Histone-binding protein RBBP4 (I79_006900) in Cricetulus griseus

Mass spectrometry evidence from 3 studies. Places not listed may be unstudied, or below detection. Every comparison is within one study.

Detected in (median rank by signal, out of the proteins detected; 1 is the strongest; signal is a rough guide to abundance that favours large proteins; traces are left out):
CHO-K1GS cells [rank 780 of 4700 (1 study)]
CHO-K1 cells [rank 1700 of 4400 (3 studies, 1200 to 3300)]

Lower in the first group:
stationary phase (168 h) vs exponential growth phase (96 h) — non-antibody-producing CHO-K1GS cells grown in shake-flask culture — 1.5x (n=4)